At2g03980, GDSL esterase/lipase At2g03980, Arabidopsis thaliana

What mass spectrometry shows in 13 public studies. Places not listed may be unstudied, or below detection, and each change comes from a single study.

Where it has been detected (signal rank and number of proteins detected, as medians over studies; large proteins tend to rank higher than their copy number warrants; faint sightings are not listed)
leaf epidermis	rank 790 of 3700 (1 study)
leaf epidermis (Arabidopsis thaliana with Fusarium graminearum)	rank 820 of 3600 (1 study)
whole plant	rank 2400 of 7500 (2 studies, 2000 to 2800)
seedling	rank 2800 of 5700 (4 studies, 2600 to 3700)

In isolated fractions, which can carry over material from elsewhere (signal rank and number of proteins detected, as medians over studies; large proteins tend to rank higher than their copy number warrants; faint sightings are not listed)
rosette, apoplast	rank 230 of 820 (1 study)
leaf, cell wall	rank 540 of 2300 (1 study)

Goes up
pNHP1 line vs wild type, in leaves of 28-day-old Arabidopsis thaliana plants: 2.3× (n=3)
pNHP2 line vs wild type, in leaves of 28-day-old Arabidopsis thaliana plants: 2.5× (n=3)
150 mM NaCl for 2 days vs untreated, in Col-0, in seedlings of Arabidopsis thaliana Col-0: quantified only in Col-0 salt (n=3)
snap33-1 mutant vs wild type, in 12-day-old Arabidopsis thaliana seedlings: 1.7× (n=3)

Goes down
nitrogen starvation vs control with nitrogen, in Arabidopsis thaliana Col-0 plants: quantified only in control (n=4)
nitrogen starvation vs control with nitrogen, in atg5 knockout, in Arabidopsis thaliana plants: quantified only in atg5 control (n=4)
nitrogen starvation vs control with nitrogen, in atg7 knockout, in Arabidopsis thaliana plants: quantified only in atg7 control (n=4)